nhaP, Na(+)/H(+) antiporter NhaP in Pseudomonas aeruginosa [G3XD29]

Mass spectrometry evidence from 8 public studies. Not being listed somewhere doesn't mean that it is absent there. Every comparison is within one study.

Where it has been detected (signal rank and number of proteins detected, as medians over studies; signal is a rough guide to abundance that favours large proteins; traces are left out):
- cultured cells (Pseudomonas aeruginosa with Pseudomonas phage WCHPA-P1) [rank 620 of 3400 (1 study)]
- cultured cells [rank 2200 of 3800 (6 studies, 1400 to 2800)]
- cultured cells (Pseudomonas aeruginosa with Pseudomonas phage phiKZ) [rank 2200 of 3300 (1 study)]

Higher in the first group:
- Pseudomonas aeruginosa clinical isolate LESB58 grown in cation-adjusted Mueller-Hinton broth; carbenicillin (4 h) vs untreated 4 h control: 3.6× (n=4)
- Pseudomonas aeruginosa UCBPP-PA14 cells in MOPS minimal medium; nutrient-replete growth vs 48 h nitrogen starvation: 2.6× (n=4)

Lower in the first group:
- Pseudomonas aeruginosa clinical isolate LESB58 grown in cation-adjusted Mueller-Hinton broth; hydrogen peroxide (2 h) vs untreated 2 h control: 1.8× (n=4)